Superoxide dismutase [Cu-Zn] (SOD3), Macaca mulatta [F7H9D9]

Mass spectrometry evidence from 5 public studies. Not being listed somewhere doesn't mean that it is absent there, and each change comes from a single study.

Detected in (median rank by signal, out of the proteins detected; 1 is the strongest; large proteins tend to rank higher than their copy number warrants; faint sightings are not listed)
  aortic arch	no. 52 of 4800 (1 study)
  cerebrospinal fluid	no. 24 of 750 (1 study)
  femoral artery	no. 63 of 3500 (1 study)
  carotid artery	no. 94 of 4500 (1 study)
  femoral vein	no. 92 of 3300 (1 study)
  fallopian tube	no. 170 of 6400 (1 study)
  uterus	no. 190 of 4800 (1 study)
  skin of back	no. 250 of 5300 (1 study)
  thyroid gland	no. 260 of 5000 (1 study)
  facial skin	no. 230 of 3400 (1 study)
  aqueous humor	no. 55 of 170 (1 study)
  cecum	no. 350 of 6500 (1 study)
  seminal plasma	no. 180 of 1600 (1 study)
  stomach	no. 450 of 6600 (1 study)
  lung	no. 540 of 6200 (1 study)
  ovary	no. 470 of 4400 (1 study)
  ileocecum	no. 550 of 5300 (1 study)
  kidney	no. 840 of 5900 (1 study)
  adrenal gland	no. 1100 of 7100 (1 study)
  heart	no. 740 of 3300 (1 study)
  duodenum	no. 1500 of 5900 (1 study)
  thymus	no. 1900 of 6800 (1 study)
  skeletal muscle	no. 1100 of 2000 (1 study)
  pancreas	no. 1800 of 5300 (1 study)
  hypothalamus	no. 2000 of 6100 (1 study)
  spleen	no. 2100 of 6400 (1 study)
  hippocampus	no. 2100 of 5800 (1 study)
  pituitary gland	no. 2700 of 7200 (1 study)
  superior temporal gyrus	no. 3000 of 6000 (1 study)
  supramarginal gyrus	no. 3300 of 6200 (1 study)
  liver	no. 3100 of 4900 (1 study)
  frontal pole	no. 3500 of 6000 (1 study)

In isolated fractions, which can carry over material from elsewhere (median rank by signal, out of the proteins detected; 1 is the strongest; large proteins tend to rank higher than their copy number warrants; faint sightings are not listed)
  amniotic fluid, depleted of abundant proteins	no. 240 of 1300 (1 study)

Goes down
  aqueous humor of rhesus macaques with porcine corneal xenografts | rejection ongoing vs surviving non-rejected graft | 3.5× (n=5)
  aqueous humor of rhesus macaques with porcine corneal xenografts | graft rejection vs surviving non-rejected graft | 7.3× (n=5)